== LGALS8 (Galectin), Gallus gallus [Q5ZJS8] ==

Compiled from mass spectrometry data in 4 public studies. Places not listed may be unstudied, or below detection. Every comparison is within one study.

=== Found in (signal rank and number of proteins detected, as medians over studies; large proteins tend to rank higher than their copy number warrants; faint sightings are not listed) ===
  liver; #1400 of 5300 (1 study)
  bursa of Fabricius (Gallus gallus with Reticuloendotheliosis virus); #3300 of 5600 (1 study)

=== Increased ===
  day 15 vs day 1 of chondrogenic culture — chondrogenic micromass cultures from chicken embryonic limb bud chondroprogenitor cells — 2-fold (n=3)

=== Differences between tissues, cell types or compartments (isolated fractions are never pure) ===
  migrasomes (collagen) vs cell body — Gallus gallus embryo cells — 1.6-fold higher (n=3)